VIM – Vimentin, Felis catus

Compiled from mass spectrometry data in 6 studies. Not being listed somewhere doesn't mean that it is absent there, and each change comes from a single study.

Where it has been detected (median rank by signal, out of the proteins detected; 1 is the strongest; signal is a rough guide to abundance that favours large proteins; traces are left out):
- renal cortex	#39 of 2600 (1 study)
- renal medulla	#39 of 2400 (1 study)
- brain	#39 of 1300 (1 study)
- adipose tissue	#29 of 350 (1 study)
- connective tissue	#82 of 1800 (1 study)
- oocytes	#150 of 3200 (1 study)
- heart	#66 of 530 (1 study)
- blood serum	#540 of 1600 (1 study)
- skeletal muscle	#1000 of 2100 (1 study)